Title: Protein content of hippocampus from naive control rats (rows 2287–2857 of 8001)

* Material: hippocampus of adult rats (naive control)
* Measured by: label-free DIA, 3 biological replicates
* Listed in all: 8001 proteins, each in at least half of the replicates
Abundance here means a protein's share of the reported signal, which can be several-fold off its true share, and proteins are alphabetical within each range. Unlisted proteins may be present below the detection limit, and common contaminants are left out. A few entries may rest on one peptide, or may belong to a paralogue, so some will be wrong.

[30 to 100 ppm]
* Abcb1a – P-type phospholipid transporter
* Abcb6 – ATP-binding cassette sub-family B member 6
* Abcb7 – Iron-sulfur clusters transporter ABCB7, mitochondrial
* Abcb8 – Mitochondrial potassium channel ATP-binding subunit
* Ablim1 – Actin-binding LIM protein 1
* Acadm – Medium-chain specific acyl-CoA dehydrogenase, mitochondrial
* Acadvl – Very long-chain specific acyl-CoA dehydrogenase, mitochondrial
* Ache – Acetylcholinesterase
* Acsf3 – Malonate--CoA ligase ACSF3, mitochondrial
* Actbl2 – Similar to cytoplasmic beta-actin (Predicted)
* Adck2
* Adcyap1r1 – Pituitary adenylate cyclase-activating polypeptide type I receptor
* Adgra1 – Adhesion G protein-coupled receptor A1
* Adgrl1 – Adhesion G protein-coupled receptor L1
* Adgrl3 – Adhesion G protein-coupled receptor L3
* Adi1 – Acireductone dioxygenase
* Adpgk – ADP-dependent glucokinase
* Adprh – ADP-ribosylhydrolase ARH1
* Agpat4 – 1-acyl-sn-glycerol-3-phosphate acyltransferase delta
* Aida – Axin interactor, dorsalization associated
* Ak2 – Adenylate kinase 2, mitochondrial
* Ampd3 – AMP deaminase 3
* Amt – Aminomethyltransferase
* Anapc4 – Anaphase-promoting complex subunit 4
* Ank3
* Ankfy1 – Ankyrin repeat and FYVE domain containing 1
* Anln – Anillin
* Ap1s1 – AP complex subunit sigma
* Ap3b1 – AP-3 complex subunit beta
* Apba1 – Amyloid-beta A4 precursor protein-binding family A member 1
* Api5 – Apoptosis inhibitor 5
* Aplp1 – Amyloid beta precursor like protein 1
* Apmap – Adipocyte plasma membrane-associated protein
* Apod – Apolipoprotein D
* Apool – MICOS complex subunit
* Araf – Serine/threonine-protein kinase A-Raf
* Arfgap2 – ADP-ribosylation factor GTPase-activating protein 2
* Arfgef1 – Brefeldin A-inhibited guanine nucleotide-exchange protein 1
* Arfgef2 – Brefeldin A-inhibited guanine nucleotide-exchange protein 2
* Arhgap23 – Rho GTPase activating protein 23
* Arhgap32 – Rho GTPase activating protein 32
* Arhgef28 – Rho guanine nucleotide exchange factor 28
* Ark2n – Arkadia (RNF111) N-terminal like PKA signaling regulator 2N
* Arl15 – ADP-ribosylation factor like GTPase 15
* Arl6ip2 – ADP-ribosylation factor-like 6 interacting protein 2
* Armt1 – Damage-control phosphatase ARMT1
* Arpin – Arpin
* Asah1 – Acid ceramidase
* Aspa – Aspartoacylase
* Astn1 – Astrotactin 1
* Atat1 – Alpha-tubulin N-acetyltransferase 1
* Ate1 – Arginyl-tRNA--protein transferase 1
* Atg7 – Ubiquitin-like modifier-activating enzyme ATG7
* Atp2c1 – Calcium-transporting ATPase type 2C member 1
* Atxn2l – Ataxin 2-like
* Bace1 – Beta-secretase 1
* Bag2 – BAG family molecular chaperone regulator 2
* Bag3 – BAG family molecular chaperone regulator 3
* Banf1 – Barrier-to-autointegration factor
* Bcam – Basal cell adhesion molecule
* Bcar1 – Breast cancer anti-estrogen resistance protein 1
* Bcas3 – BCAS3 microtubule associated cell migration factor
* Bcl2l13 – Bcl2-like 13
* Bcs1l – Mitochondrial chaperone BCS1
* Begain – Brain-enriched guanylate kinase-associated protein
* Bltp1 – Bridge-like lipid transfer protein family member 1
* Braf – non-specific serine/threonine protein kinase
* Brinp1 – BMP/retinoic acid-inducible neural-specific protein 1
* Brox – BRO1 domain-containing protein BROX
* Bub3 – Mitotic checkpoint protein BUB3
* C1qtnf4 – Complement C1q tumor necrosis factor-related protein 4
* C2cd4c – C2 calcium-dependent domain-containing protein 4C
* C8h11orf54 – Similar to RIKEN cDNA 4931406C07, isoform CRA_d
* Ca4 – Carbonic anhydrase 4
* Cacna1a – Voltage-dependent P/Q-type calcium channel subunit alpha-1A
* Cacna1e – Voltage-dependent R-type calcium channel subunit alpha-1E
* Cacnb3 – Voltage-dependent L-type calcium channel subunit beta-3
* Cacng3 – Voltage-dependent calcium channel gamma-3 subunit
* Cald1 – Non-muscle caldesmon
* Carmil2 – Capping protein regulator and myosin 1 linker 2
* Cars2 – Probable cysteine--tRNA ligase, mitochondrial
* Cat – Catalase
* Ccdc25 – Coiled-coil domain-containing protein 25
* Ccdc47 – PAT complex subunit CCDC47
* Ccdc6 – Coiled-coil domain containing 6
* Cd99 – Cd99 protein
* Cdc42bpb – Serine/threonine-protein kinase MRCK beta
* Cdc42ep4 – CDC42 effector protein (Rho GTPase binding) 4 (Predicted), isoform CRA_a
* Celf4 – CUGBP Elav-like family member 4
* Cenpv – Centromere protein V
* Cep350 – Centrosomal protein 350
* Chek1 – Serine/threonine-protein kinase Chk1
* Chga – Chromogranin-A
* Chmp1a – Charged multivesicular body protein 1A
* Chmp2a – Charged multivesicular body protein 2A
* Chmp3 – Charged multivesicular body protein 3
* Chmp6 – Chromatin modifying protein 6 (Predicted)
* Chrm1 – Muscarinic acetylcholine receptor M1
* Cirbp – Cold-inducible RNA-binding protein
* Cldnd1 – Claudin domain containing 1, isoform CRA_c
* Clpb – Mitochondrial disaggregase
* Clpp – ATP-dependent Clp protease proteolytic subunit
* Cluh – Clustered mitochondria protein homolog
* Clvs1 – Clavesin-1
* Cmbl – Carboxymethylenebutenolidase homolog
* Cmc1 – COX assembly mitochondrial protein
* Cnih2 – Protein cornichon homolog 2
* Cnn3 – Calponin-3
* Cntn3 – Contactin-3
* Coasy – Bifunctional coenzyme A synthase
* Col1a1 – Collagen alpha-1(I) chain
* Col4a2 – Collagen type IV alpha 2 chain
* Col6a3 – Collagen type VI alpha 3 chain
* Commd10 – COMM domain containing 10
* Commd2 – COMM domain containing 2 (Predicted), isoform CRA_c
* Comt – Catechol O-methyltransferase
* Cops7b – COP9 (Constitutive photomorphogenic) homolog, subunit 7b (Arabidopsis thaliana) (Predicted), isoform CRA_b
* Coq8a – Atypical kinase COQ8A, mitochondrial
* Coro6 – Coronin-6
* Coro7 – Coronin-7
* Cox15 – COX15 homolog, cytochrome c oxidase assembly protein (Yeast), isoform CRA_a
* Cp – Ceruloplasmin
* Cplx3 – Similar to Complexin III (Predicted)
* Cpm – Carboxypeptidase M
* Cpne1 – Copine-1
* Cpsf6 – Cleavage and polyadenylation specificity factor subunit 6
* Cpt1c – Palmitoyl thioesterase CPT1C
* Cpt2 – Carnitine O-palmitoyltransferase 2, mitochondrial
* Creld1 – Protein disulfide isomerase Creld1
* Crip2 – Cysteine-rich protein 2
* Crtac1 – Cartilage acidic protein 1
* Csnk1a1 – Casein kinase I isoform alpha
* Csnk1g1 – Casein kinase I isoform gamma-1
* Ctdsp1 – protein-serine/threonine phosphatase
* Ctsa – Carboxypeptidase
* Ctsf – Cathepsin F, isoform CRA_b
* Cul2 – Cullin 2
* Custos – Protein CUSTOS
* Cyp2e1 – Cytochrome P450 2E1
* Cyp4x1 – Cytochrome P450 4X1
* Dab2ip – Disabled homolog 2-interacting protein
* Dagla – Diacylglycerol lipase-alpha
* Dazap1 – DAZ associated protein 1
* Dbndd2
* Dcakd – Dephospho-CoA kinase domain-containing protein
* Dcps – m7GpppX diphosphatase
* Dctn5 – Dynactin subunit 5
* Dctn6 – Dynactin subunit 6
* Ddhd2 – DDHD domain containing 2
* Ddt – D-dopachrome decarboxylase
* Ddx19a – RNA helicase
* Dhcr7 – 7-dehydrocholesterol reductase
* Dhrs7b – Dehydrogenase/reductase SDR family member 7B
* Dhx15 – ATP-dependent RNA helicase DHX15
* Dlgap4 – DLG associated protein 4
* Dmac2l – ATP synthase subunit s, mitochondrial
* Dnajb11 – DnaJ homolog subfamily B member 11
* Dnajb4 – DnaJ (Hsp40) homolog, subfamily B, member 4
* Dnal1 – Dynein axonemal light chain 1
* Dnm2 – Dynamin-2
* Dpy30 – Protein dpy-30 homolog
* Drg2 – Developmentally-regulated GTP-binding protein 2
* Ear – Arrestin-E
* Eif1a – Eukaryotic translation initiation factor 1A
* Eif3b – Eukaryotic translation initiation factor 3 subunit B
* Eif3c – Eukaryotic translation initiation factor 3 subunit C
* Eif3f – Eukaryotic translation initiation factor 3 subunit F
* Eif3g – Eukaryotic translation initiation factor 3 subunit G
* Eif4g3 – Eukaryotic translation initiation factor 4 gamma, 3
* Elavl2 – ELAV-like protein 2
* Elavl3 – ELAV-like protein
* Elp3 – Elongator complex protein 3
* Emc1 – ER membrane protein complex subunit 1
* Eml2 – Echinoderm microtubule-associated protein-like 2
* Enpp5 – Ectonucleotide pyrophosphatase/phosphodiesterase family member 5
* Epdr1 – Mammalian ependymin-related protein 1
* Epha7 – Ephrin type-A receptor 7
* Ephx1 – Epoxide hydrolase 1
* Ephx2 – Bifunctional epoxide hydrolase 2
* Epn2 – Epsin-2
* Erlec1 – Endoplasmic reticulum lectin
* Erlin2 – Erlin-2
* Ermn – Ermin
* Evl – Ena/VASP-like protein
* Exoc1 – Exocyst complex component 1
* Exoc2 – Exocyst complex component 2
* Exoc5 – Exocyst complex component 5
* Fam120a – Family with sequence similarity 120 member A
* Fam131b – Protein FAM131B
* Farsa – Phenylalanine--tRNA ligase alpha subunit
* Fat1 – FAT atypical cadherin 1
* Fbl – rRNA 2'-O-methyltransferase fibrillarin
* Fbxo3 – F-box only protein 3
* Fbxo41 – F-box protein 41
* Fbxo42 – F-box protein 42
* Fbxo7 – F-box only protein 7
* Fdps – Farnesyl pyrophosphate synthase
* Fdx2 – Ferredoxin-2, mitochondrial
* Fech – Ferrochelatase
* Fermt2 – FERM domain containing kindlin 2
* Fhit – Bis(5'-adenosyl)-triphosphatase
* Fhl2 – Four and a half LIM domains protein 2
* Fkbp8 – Peptidyl-prolyl cis-trans isomerase FKBP8
* Flad1
* Fn3k – protein-ribulosamine 3-kinase
* Frmd4a – FERM domain containing 4A
* Fsd1 – Fibronectin type III and SPRY domain-containing protein 1
* Fundc2 – FUN14 domain-containing protein 2
* Fxn – Frataxin, mitochondrial
* G3bp1 – Ras GTPase-activating protein-binding protein 1
* Gaa – Lysosomal alpha-glucosidase
* Gabra2 – Gamma-aminobutyric acid receptor subunit alpha-2
* Gapvd1 – GTPase activating protein and VPS9 domains 1
* Gcn1 – Stalled ribosome sensor GCN1
* Get1 – Guided entry of tail-anchored proteins factor 1
* Gfm1 – Elongation factor G, mitochondrial
* Gga2 – Golgi associated, gamma adaptin ear containing, ARF binding protein 2
* Gipc1 – PDZ domain-containing protein GIPC1
* Gldc
* Glrx – Glutaredoxin-1
* Gm2a – Ganglioside GM2 activator
* Gosr2 – Golgi SNAP receptor complex member 2
* Gpr37 – Prosaposin receptor GPR37
* Grcc10 – Protein C10
* Grm1 – Metabotropic glutamate receptor 1
* Grm5 – Metabotropic glutamate receptor 5
* Gucy1a2 – Guanylate cyclase soluble subunit alpha-2
* Hcfc1 – Host cell factor 1
* Hcn2 – Potassium/sodium hyperpolarization-activated cyclic nucleotide-gated channel 2
* Hdac6 – Protein deacetylase HDAC6
* Hdgfl2 – Hepatoma-derived growth factor-related protein 2
* Hdhd3 – Haloacid dehalogenase-like hydrolase domain-containing protein 3
* Hdhd5 – Haloacid dehalogenase-like hydrolase domain-containing 5
* Hhatl – Hedgehog acyltransferase-like
* Hip1r – Huntingtin-interacting protein 1-related protein
* Hmga1 – High mobility group protein HMG-I/HMG-Y
* Hmgcl – Hydroxymethylglutaryl-CoA lyase, mitochondrial
* Hnrnpa0 – Heterogeneous nuclear ribonucleoprotein A0
* Hnrnpll – Heterogeneous nuclear ribonucleoprotein L-like
* Hspa1a/Hspa1b – Heat shock 70 kDa protein 1A
* Hspa1l – Heat shock 70 kDa protein 1-like
* Ide – Insulin-degrading enzyme
* Igg-2a – Ig gamma-2A chain C region
* Igsf21 – Immunoglobulin superfamily member 21
* Ipo9 – Importin 9 (Predicted)
* Iqca1 – IQ motif containing with AAA domain 1
* Iqsec3 – IQ motif and SEC7 domain-containing protein 3
* Isca1 – Iron-sulfur cluster assembly 1 homolog, mitochondrial
* Iscu – Iron-sulfur cluster assembly enzyme ISCU
* Itgb1 – Integrin beta-1
* Itgb8 – Integrin beta
* Itm2c – Integral membrane protein 2C
* Kcna2 – Potassium voltage-gated channel subfamily A member 2
* Kcna6 – Potassium voltage-gated channel subfamily A member 6
* Kcnd2 – A-type voltage-gated potassium channel KCND2
* Kcnj10 – ATP-sensitive inward rectifier potassium channel 10
* Kdm5c – [histone H3]-trimethyl-L-lysine(4) demethylase
* Kirrel3 – Kirre like nephrin family adhesion molecule 3
* Kpna4 – Karyopherin subunit alpha 4
* Krt8 – Keratin, type II cytoskeletal 8
* Kyat1 – Kynurenine--oxoglutarate transaminase 1
* L2hgdh – L-2-hydroxyglutarate dehydrogenase, mitochondrial
* Lamc1 – Laminin subunit gamma-1
* Lamtor1 – Ragulator complex protein LAMTOR1
* Lamtor3 – Ragulator complex protein LAMTOR3
* Lman1 – Protein ERGIC-53
* Lnpep – Leucyl-cystinyl aminopeptidase
* LOC500183 – LOC500183 protein
* Lpp – Lipoma-preferred partner homolog
* Lrrc4b – Leucine-rich repeat-containing protein 4B
* Lsm12 – LSM12 homolog
* Lsm2 – LSM2 homolog, U6 small nuclear RNA and mRNA degradation associated
* Lsm6 – U6 snRNA-associated Sm-like protein LSm6
* Lsm7 – U6 snRNA-associated Sm-like protein LSm7
* Lsm8 – U6 snRNA-associated Sm-like protein LSm8
* Ly6h – DNA topoisomerase I mitochondrial
* Lypla1 – Acyl-protein thioesterase 1
* Lyrm7 – Complex III assembly factor LYRM7
* Lztfl1 – Leucine zipper transcription factor-like protein 1
* M6pr – Cation-dependent mannose-6-phosphate receptor
* Macrod1 – Mono-ADP ribosylhydrolase 1
* Maip1 – m-AAA protease-interacting protein 1, mitochondrial
* Manf – Mesencephalic astrocyte-derived neurotrophic factor
* Map1s – Microtubule-associated protein 1S
* Map2k6 – mitogen-activated protein kinase kinase
* Map3k10 – Mitogen-activated protein kinase kinase kinase 10
* Map4k3 – Mitogen-activated protein kinase kinase kinase kinase 3
* Map6d1 – MAP6 domain-containing protein 1
* Mapk8 – Mitogen-activated protein kinase 8
* Mapk9 – Mitogen-activated protein kinase 9
* Mboat7 – Leukocyte receptor cluster member 4
* Mccc1 – Methylcrotonoyl-CoA carboxylase subunit alpha, mitochondrial
* Mccc2 – Methylcrotonoyl-CoA carboxylase beta chain, mitochondrial
* Mcrip1 – Mapk-regulated corepressor-interacting protein 1
* Mdga2 – MAM domain-containing glycosylphosphatidylinositol anchor protein 2
* Memo1 – Protein MEMO1
* Metap2 – Methionine aminopeptidase 2
* Mff – Mitochondrial fission factor
* Mia3 – MIA SH3 domain ER export factor 3
* Micu3 – Calcium uptake protein 3, mitochondrial
* Mien1 – Migration and invasion enhancer 1
* Miga2 – Mitoguardin 2
* Mix23 – Protein MIX23
* Mmut – Methylmalonyl-CoA mutase, mitochondrial
* Mogs – Mannosyl-oligosaccharide glucosidase
* Mpp1 – 55 kDa erythrocyte membrane protein
* Mpp7 – MAGUK p55 subfamily member 7
* Mpst – 3-mercaptopyruvate sulfurtransferase
* Mrpl16 – Large ribosomal subunit protein uL16m
* Mrps16 – Small ribosomal subunit protein bS16m
* Mrps22 – RCG25895
* Mrps23 – Small ribosomal subunit protein mS23
* Msmo1 – Methylsterol monooxygenase 1
* Mtmr1 – phosphatidylinositol-3,5-bisphosphate 3-phosphatase
* Mtmr9 – Myotubularin-related protein 9
* Myg1 – MYG1 exonuclease
* Naa15 – NMDA receptor-regulated gene 1 (Predicted), isoform CRA_b
* Nae1 – NEDD8-activating enzyme E1 regulatory subunit
* Naga – Alpha-N-acetylgalactosaminidase
* Nap1l1 – Nucleosome assembly protein 1-like 1
* Nat8l – N-acetylaspartate synthetase
* Nbas – NBAS subunit of NRZ tethering complex
* Nck1 – Cytoplasmic protein
* Ndufaf4 – NADH dehydrogenase [ubiquinone] 1 alpha subcomplex assembly factor 4
* Nedd4 – E3 ubiquitin-protein ligase NEDD4
* Nipsnap3a – Nipsnap homolog 3A (C. elegans)
* Nln – Neurolysin, mitochondrial
* Nmral1 – NmrA-like family domain-containing protein 1
* Nova1 – RNA-binding protein Nova-1
* Nploc4 – Nuclear protein localization protein 4 homolog
* Nrbp2 – Nuclear receptor-binding protein 2
* Nt5c3a – 5'-nucleotidase
* Ntrk3 – GP145-TrkC
* Nudt11 – RCG22822
* Nudt21 – Cleavage and polyadenylation specificity factor subunit 5
* Numb – Protein numb homolog
* Nup107 – Nuclear pore complex protein Nup107
* Nup155 – Nuclear pore complex protein Nup155
* Nup93 – Nuclear pore complex protein Nup93
* Ocrl – Inositol polyphosphate 5-phosphatase OCRL
* Olfm2 – Noelin-2
* Opa3 – Outer mitochondrial membrane lipid metabolism regulator OPA3
* Osbpl8 – Oxysterol-binding protein
* Oscp1 – Protein OSCP1
* Oxsm – 3-oxoacyl-[acyl-carrier-protein] synthase, mitochondrial
* P2ry12 – P2Y purinoceptor 12
* Pacs2 – Phosphofurin acidic cluster sorting protein 2
* Padi2 – Protein-arginine deiminase type-2
* Pafah1b3 – Platelet-activating factor acetylhydrolase IB subunit alpha1
* Paip1 – Polyadenylate-binding protein-interacting protein 1
* Paox – Polyamine oxidase
* Pbdc1 – Similar to RIKEN cDNA 2610029G23 (Predicted), isoform CRA_a
* Pcdhgc5 – Protocadherin gamma-C5
* Pcyt2 – Ethanolamine-phosphate cytidylyltransferase
* Pde4d – 3',5'-cyclic-AMP phosphodiesterase 4D
* Pdha2 – Pyruvate dehydrogenase E1 component subunit alpha, testis-specific form, mitochondrial
* Pdia4 – Protein disulfide-isomerase A4
* Pdk1 – [Pyruvate dehydrogenase (acetyl-transferring)] kinase isozyme 1, mitochondrial
* Pdp1 – [Pyruvate dehydrogenase [acetyl-transferring]]-phosphatase 1, mitochondrial
* Pex19 – Peroxisomal biogenesis factor 19
* Pfdn4 – Prefoldin subunit 4
* Pgap1 – GPI inositol-deacylase
* Pgp – Glycerol-3-phosphate phosphatase
* Phf5a – PHD finger-like domain-containing protein 5A
* Pianp – PILR alpha-associated neural protein
* Picalm – Phosphatidylinositol-binding clathrin assembly protein
* Pik3ca – Phosphatidylinositol 4,5-bisphosphate 3-kinase catalytic subunit alpha isoform
* Pitpnc1
* Plcb4 – 1-phosphatidylinositol 4,5-bisphosphate phosphodiesterase beta-4
* Plcd1 – 1-phosphatidylinositol 4,5-bisphosphate phosphodiesterase delta-1
* Plcl2 – Phosphoinositide phospholipase C
* Plekha5 – Pleckstrin homology domain containing A5
* Plppr2 – Phospholipid phosphatase-related protein type 2
* Pmm1 – Phosphomannomutase
* Pmpca – Mitochondrial-processing peptidase subunit alpha
* Pnpla8 – Calcium-independent phospholipase A2-gamma
* Pnpt1 – Polyribonucleotide nucleotidyltransferase 1, mitochondrial
* Poldip2 – Polymerase delta-interacting protein 2
* Ppfia2 – PTPRF interacting protein alpha 2
* Ppih – Peptidyl-prolyl cis-trans isomerase
* Ppm1b – Protein phosphatase 1B
* Ppp6c – Serine/threonine-protein phosphatase 6 catalytic subunit
* Pqbp1 – Polyglutamine-binding protein 1
* Praf2 – PRA1 family protein
* Prkci – Protein kinase C iota type
* Prkra – Interferon-inducible double-stranded RNA-dependent protein kinase activator A
* Prrt2 – Proline-rich transmembrane protein 2
* Prune1 – Exopolyphosphatase PRUNE1
* Psmd5 – 26S proteasome non-ATPase regulatory subunit 5
* Psme2 – Proteasome activator complex subunit 2
* Ptbp2 – Polypyrimidine tract-binding protein 2
* Ptdss2 – Phosphatidylserine synthase 2
* Pten – Phosphatidylinositol 3,4,5-trisphosphate 3-phosphatase and dual-specificity protein phosphatase PTEN
* Ptges2 – Prostaglandin E synthase 2
* Ptp4a1 – Protein tyrosine phosphatase type IVA 1
* Ptpn9 – Tyrosine-protein phosphatase non-receptor type 9
* Ptprn2 – Receptor-type tyrosine-protein phosphatase N2
* Pycr2 – Pyrroline-5-carboxylate reductase 2
* Qars1 – Glutamine--tRNA ligase
* Rab12 – Ras-related protein Rab-12
* Rab15 – Ras-related protein Rab-15
* Rab24 – RAB24, member RAS oncogene family
* Rab27b – Ras-related protein Rab-27B
* Rab8a – Ras-related protein Rab-8A
* Rab9b – small monomeric GTPase
* Rabgap1 – RAB GTPase activating protein 1
* Rabggtb – Geranylgeranyl transferase type-2 subunit beta
* Rangap1 – Ran GTPase-activating protein 1
* Rap1b – Ras-related protein Rap-1b
* Rapgef4 – Rap guanine nucleotide exchange factor 4
* Rasa3 – Ras GTPase-activating protein 3
* Rasal2 – RAS protein activator like 2
* Rasgrf1 – Ras-specific guanine nucleotide-releasing factor 1
* Rasgrf2 – Ras-specific guanine nucleotide-releasing factor 2
* Rbbp9 – Serine hydrolase RBBP9
* Rbm14 – RNA-binding protein 14
* Rbm17 – Splicing factor 45
* Rbm39 – RNA binding motif protein 39
* Rbm8a – RNA-binding protein 8A
* Rcc1 – Regulator of chromosome condensation 1
* rCG_24178 – 4a-hydroxytetrahydrobiopterin dehydratase
* rCG_27939 – aldose reductase
* rCG_30862 – RCG30862
* Rcn1 – Reticulocalbin-1
* Rdh14 – Retinol dehydrogenase 14
* Rftn2 – Raftlin family member 2
* Rgs14 – Regulator of G-protein signaling 14
* Rgs7bp – Regulator of G-protein signaling 7-binding protein
* Ric1 – Protein RIC1 homolog
* Rnf214 – Ring finger protein 214
* Rpl18a – Large ribosomal subunit protein eL20
* Rpl35 – Large ribosomal subunit protein uL29
* Rplp1 – Large ribosomal subunit protein P1
* Rps6ka1 – Ribosomal protein S6 kinase alpha-1
* Rsu1 – Ras suppressor protein 1
* Ruvbl2 – RuvB-like helicase
* Sacm1l – Phosphatidylinositol-3-phosphatase SAC1
* Sae1 – SUMO-activating enzyme subunit 1
* Safb – Scaffold attachment factor B1
* Scg3 – Secretogranin-3
* Scn3b – Sodium channel regulatory subunit beta-3
* Scn4b – Sodium channel regulatory subunit beta-4
* Scrn3 – Secernin 3
* Sdr39u1 – Short chain dehydrogenase/reductase family 39U, member 1
* Sec61a1 – Protein transport protein Sec61 subunit alpha isoform 1
* Sel1l – Protein sel-1 homolog 1
* Sept3 – Neuronal-specific septin-3
* Serbp1 – SERPINE1 mRNA-binding protein 1
* Serpinh1 – Serpin H1
* Sestd1 – SEC14 domain and spectrin repeat-containing protein 1
* Sf3b1 – Splicing factor 3B subunit 1
* Sf3b2 – Splicing factor 3b, subunit 2 (Predicted), isoform CRA_a
* Sgsm1 – Small G protein signaling modulator 1
* Sh3glb1 – Endophilin-B1
* Sh3kbp1 – SH3 domain-containing kinase-binding protein 1
* Sik3 – Serine/threonine-protein kinase SIK3
* Skic2 – SKI2 subunit of superkiller complex
* Skic3 – SKI3 subunit of superkiller complex
* Slc22a17 – Solute carrier family 22 member 17
* Slc24a4 – Solute carrier family 24 member 4
* Slc25a23 – Mitochondrial adenyl nucleotide antiporter SLC25A23
* Slc25a27 – Mitochondrial uncoupling protein 4
* Slc25a29 – Mitochondrial basic amino acids transporter
* Slc30a9 – Proton-coupled zinc antiporter SLC30A9, mitochondrial
* Slc4a3 – Anion exchange protein 3
* Slc7a11 – Solute carrier family 7 member 11
* Smarcc2 – SWI/SNF related, matrix associated, actin dependent regulator of chromatin, subfamily c, member 2
* Smim20 – Small integral membrane protein 20
* Smpd3 – Sphingomyelin phosphodiesterase 3
* Smpd4 – Sphingomyelin phosphodiesterase 4
* Smpdl3b – Acid sphingomyelinase-like phosphodiesterase
* Snrk – SNF-related serine/threonine-protein kinase
* Snrnp70 – U1 small nuclear ribonucleoprotein 70 kDa
* Sntb2 – Beta-2-syntrophin
* Snx4 – Sorting nexin-4
* Spag9 – C-Jun-amino-terminal kinase-interacting protein 4
* Spart – Spartin
* Spata2L – Spermatogenesis-associated protein 2 PUB-like domain-containing protein
* Spr – Sepiapterin reductase
* Sptbn4 – Spectrin, beta, non-erythrocytic 4
* Srpk2 – non-specific serine/threonine protein kinase
* Srrm2 – Serine/arginine repetitive matrix 2
* Srsf10 – Serine and arginine rich splicing factor 10
* Stam2 – Signal transducing adapter molecule 2
* Stk25 – non-specific serine/threonine protein kinase
* Stoml2 – Stomatin-like protein 2, mitochondrial
* Stt3a – Dolichyl-diphosphooligosaccharide--protein glycosyltransferase subunit STT3A
* Stx8 – Syntaxin-8
* Stxbp5l – Syntaxin-binding protein 5-like
* Suclg2 – Succinate--CoA ligase [GDP-forming] subunit beta, mitochondrial
* Sult1d1 – Sulfotransferase 1 family member D1
* Suox – Sulfite oxidase, mitochondrial
* Surf1
* Svip – Small VCP/p97-interacting protein
* Syap1 – Synapse-associated protein 1
* Sypl1 – Synaptophysin-like protein, isoform CRA_c
* Syt5 – Synaptotagmin-5
* Tacc2 – Transforming, acidic coiled-coil containing protein 2
* Tagln2 – Transgelin-2
* Tanc2 – Protein TANC2
* Tars2 – Threonine--tRNA ligase, mitochondrial
* Tbc1d15 – TBC1 domain family member 15
* Tbc1d23 – TBC1 domain family member 23
* Tbce – Tubulin-specific chaperone E
* Tbck – TBC1 domain containing kinase
* Tcp11l1 – T-complex 11 like 1
* Tfrc – Transferrin receptor protein 1
* Them6 – Protein THEM6
* Timm22 – Mitochondrial import inner membrane translocase subunit Tim22
* Timm44 – Mitochondrial import inner membrane translocase subunit TIM44
* Tjp1 – Tight junction protein ZO-1
* Tk2 – Thymidine kinase 2, mitochondrial
* Tln1 – Talin 1
* Tm9sf2 – Transmembrane 9 superfamily member 2
* Tm9sf3 – Transmembrane 9 superfamily member
* Tm9sf4 – Transmembrane 9 superfamily member 4
* Tma7
* Tmem205 – Transmembrane protein 205
* Tmem263 – Transmembrane protein 263
* Tmt1a – Methyltransferase like 7A
* Tomm40l – Mitochondrial import receptor subunit TOM40B
* Top1 – DNA topoisomerase 1
* Tpd52l1 – TPD52 like 1
* Tpm2 – Similar to tropomyosin 1, embryonic fibroblast-rat, isoform CRA_c
* Tppp3 – Tubulin polymerization-promoting protein family member 3
* Tra2a – Transformer 2 alpha
* Trappc1 – Trafficking protein particle complex subunit 1
* Trappc2l – Trafficking protein particle complex subunit 2-like protein
* Trappc4 – Trafficking protein particle complex subunit 4
* Trappc8 – Trafficking protein particle complex subunit 8
* Trappc9 – Trafficking protein particle complex subunit 9
* Trim32 – E3 ubiquitin-protein ligase TRIM32
* Trim46 – Tripartite motif-containing protein 46
* Tspan2 – Tetraspanin-2
* Tubg1 – Tubulin gamma-1 chain
* Txndc12 – Thioredoxin domain-containing protein 12
* Txndc5 – protein disulfide-isomerase
* Txnrd2 – Thioredoxin reductase 2, mitochondrial
* U2af1 – U2 small nuclear RNA auxiliary factor 1
* Uba2 – SUMO-activating enzyme subunit 2
* Ube3a – Ubiquitin-protein ligase E3A
* Ube3c – Ubiquitin-protein ligase E3C
* Ubfd1 – Ubiquitin domain-containing protein UBFD1
* Ubl4a – Ubiquitin-like protein 4A
* Ubr4 – E3 ubiquitin-protein ligase UBR4
* Ubxn6 – UBX domain protein 6
* Uqcc2 – Ubiquinol-cytochrome-c reductase complex assembly factor 2
* Usp11 – Ubiquitin carboxyl-terminal hydrolase 11
* Usp46 – Ubiquitin carboxyl-terminal hydrolase 46
* Vac14 – Protein VAC14 homolog
* Vip – VIP peptides
* Vps11 – Vacuolar protein sorting-associated protein 11 homolog
* Vps13a – Vacuolar protein sorting 13 homolog A
* Vps25 – Vacuolar protein-sorting-associated protein 25
* Vps35l – VPS35 endosomal protein-sorting factor-like
* Vps51 – Vacuolar protein sorting-associated protein 51 homolog
* Vps52 – Vacuolar protein sorting-associated protein 52 homolog
* Vps53 – Vacuolar protein sorting-associated protein 53 homolog
* Vti1a – Vesicle transport through interaction with t-SNAREs homolog 1A
* Vwa8 – von Willebrand factor A domain-containing protein 8
* Wasl – Actin nucleation-promoting factor WASL
* Wdfy3 – WD repeat and FYVE domain-containing protein 3
* Wdr48 – WD repeat-containing protein 48
* Wdr54 – WD repeat domain 54
* Wipf2 – WAS/WASL interacting protein family, member 2
* Wnk2 – non-specific serine/threonine protein kinase
* Xkr4 – XK-related protein 4
* Yjefn3 – YjeF N-terminal domain containing 3
* Ythdf1 – YTH domain-containing family protein
* Zfp207 – RCG33491, isoform CRA_a
* Zfp658l1 – RCG37858